Title: Homo sapiens ANKRD16 – Ankyrin repeat domain-containing protein 16

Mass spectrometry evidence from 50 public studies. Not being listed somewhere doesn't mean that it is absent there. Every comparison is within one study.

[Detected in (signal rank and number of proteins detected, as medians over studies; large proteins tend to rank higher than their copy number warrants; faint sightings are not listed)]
- RCC4 cells — #1200 of 6300 (1 study)
- SK-MEL-28 cells — #2600 of 11000 (1 study)
- LNCaP AI cells — #2900 of 6700 (1 study)
- A375 cells — #3500 of 7400 (2 studies, 1900 to 5100)
- MCF7 cells — #3700 of 8400 (2 studies, 2700 to 4800)
- MOLM-13 cells — #2600 of 3800 (1 study)
- germinal vesicle oocytes — #3300 of 6000 (1 study)
- A549 cells — #4000 of 8300 (2 studies, 2100 to 6000)
- SW620 cells — #3700 of 6800 (1 study)
- HMy2.C1R cells — #4100 of 7700 (1 study)
- MM.1S cells — #4300 of 8300 (1 study)
- OPM-2 cells — #4200 of 8100 (1 study)
- SW480 cells — #4200 of 7700 (2 studies, 3900 to 4400)
- HEK293 Flp-In cells — #4900 of 8400 (1 study)
- LS1034 cells — #4800 of 7900 (1 study)
- K562 cells — #4500 of 6900 (5 studies, 1900 to 5500)
- OV81.2 cells — #4600 of 7200 (1 study)
- RKO cells — #4600 of 7000 (1 study)
- induced pluripotent stem cells — #4800 of 7500 (2 studies, 4400 to 5200)
- HT-29 cells — #4600 of 6800 (1 study)
- KM12C cells — #4600 of 6800 (1 study)
- MFM223 and MDA-MB-231 cells — #4600 of 6900 (1 study)
- KM12SM cells — #4700 of 6700 (1 study)
- NCI-H2030 cells — #5300 of 7900 (1 study)
- SH-SY5Y cells — #5100 of 7500 (1 study)
- PANC-1 cells — #5500 of 8600 (1 study)
- MD55A3 cells — #5200 of 7700 (1 study)
- SK-MEL-2 cells — #5400 of 8000 (1 study)
- HEK293 cells — #6300 of 11000 (1 study)
- LNCaP cells — #5800 of 8800 (1 study)
- MDA-MB-231 cells — #6200 of 9500 (2 studies, 5900 to 6600)
- LS180 cells — #6800 of 11000 (1 study)
- T-REx-293 cells — #6200 of 8900 (1 study)
- lymphoma cell lines — #6300 of 9100 (1 study)
- 1321N1 cells — #6900 of 11000 (1 study)

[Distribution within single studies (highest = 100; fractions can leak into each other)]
- haematopoietic and lymphoid cancer cell lines 100, prostate cancer cell lines 79, bone cancer cell lines 69, stomach cancer cell lines 59, down to upper aerodigestive tract cancer cell lines 28
- MDA-MB-157 cells 100, T47D cells 93, MCF7 cells 67, SUM149PT cells 65, down to CAL-51 cells 56
- Kasumi-10 cells 100, MHH-CALL-4 cells 86, TANOUE cells 83, NALL-1 cells 82, down to P30-OHKUBO cells 36

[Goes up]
- vemurafenib (24 h) vs untreated [human A375 melanoma cells]: 1.8x (n=3)
- embryoid bodies vs iPSCs [embryoid bodies differentiated from human hi12 iPSCs vs human hi12 induced pluripotent stem cells]: 1.7x (n=3)
- replicative senescent vs proliferative cells [human IMR90 lung fibroblasts]: quantified only in Senescent (n=4)
- day 7 of neuronal induction vs undifferentiated iPSCs [human iPSC-derived cells carrying doxycycline-inducible NGN2, cultured feeder-free]: 1.6x (n=3)
- day 14 of neuronal induction vs undifferentiated iPSCs [human iPSC-derived cells carrying doxycycline-inducible NGN2, cultured feeder-free]: 2x (n=3)
- day 8 vs day 0 of neuronal induction, 2D culture [human ReNcell neural stem cells differentiated into neurons]: 1.3x (n=2)
- day 18 vs day 0 of neuronal induction, 2D culture [human ReNcell neural stem cells differentiated into neurons]: 1.8x (n=2)
- day 8 vs day 0 of neuronal induction, 3D culture [human ReNcell neural stem cells differentiated into neurons]: 1.6x (n=2)
- day 18 vs day 0 of neuronal induction, 3D culture [human ReNcell neural stem cells differentiated into neurons]: 1.7x (n=2)
- 10 µM TBBPA vs DMSO (8 days) [in vitro differentiated human SGBS adipocytes]: 2.8x (n=4)
- 10 µM TCBPA vs DMSO (8 days) [in vitro differentiated human SGBS adipocytes]: 2.1x (n=4)
- differentiation for 10 days vs undifferentiated, wild type [human SH-SY5Y neuroblastoma cells]: 1.5x (n=3)

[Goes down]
- BRAF-inhibitor-resistant A375R vs parental A375, both DMSO-treated [BRAF-inhibitor-resistant human A375R melanoma cells selected with PLX4032 vs human A375 melanoma cells]: 1.7x (n=4)
- chronic heat stress 39 °C for 1 day vs 37 °C, wild type [human HEK293T cells]: 2.3x (n=3)
- chronic heat stress 39 °C for 4 days vs 37 °C, wild type [human HEK293T cells]: 3x (n=3)
- chronic heat stress 39 °C for 1 day vs 37 °C, Hsp90α knockout [human HEK293T cells]: 2.3x (n=3)
- chronic heat stress 39 °C for 4 days vs 37 °C, Hsp90α knockout [human HEK293T cells]: 2.4x (n=3)
- chronic heat stress 39 °C for 4 days vs 37 °C, Hsp90β knockout [human HEK293T cells]: 2x (n=3)
- day 11 of differentiation vs day 0 iPSCs [human Ff-I01 iPSCs differentiated into hepatocyte-like cells in 2D culture]: 2.1x (n=3)
- day 13 of differentiation vs day 0 iPSCs [human Ff-I01 iPSCs differentiated into hepatocyte-like cells in 2D culture]: 2.4x (n=3)
- day 17 of differentiation vs day 0 iPSCs [human Ff-I01 iPSCs differentiated into hepatocyte-like cells in 2D culture]: 3.5x (n=2)
- day 21 of differentiation vs day 0 iPSCs [human Ff-I01 iPSCs differentiated into hepatocyte-like cells in 2D culture]: 4x (n=3)
- 500 nM brequinar (7 days) vs DMSO [human PaTu-8902 pancreatic cancer cells]: 1.5x (n=3)
- 5 uM brequinar (24 h) vs DMSO [human PaTu-8988T pancreatic cancer cells]: 1.4x (n=3)
- periodontitis vs periodontally healthy [whole saliva of adults aged 55-64 years]: 1.9x (n=15)
- 500 nM decitabine vs untreated [human SKOV3-IP1 ovarian cancer cells]: quantified only in control (n=3)
- DON plus prostratin vs untreated [human U937 promonocytic cells]: 1.3x (n=3)

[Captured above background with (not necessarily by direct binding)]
- FLAG-USP19 pull-down vs FLAG-MXRA8 pull-down [anti-FLAG pull-downs from human HEK293T cells]: quantified only in USP19 bait (n=4)

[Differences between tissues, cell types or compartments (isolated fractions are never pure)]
- nucleus vs cytosol, resting cells [Homo sapiens CD4+ T cells]: 4.2x lower (n=3)
- membrane/organelle fraction vs cytosol, resting cells [Homo sapiens CD4+ T cells]: 3x lower (n=3)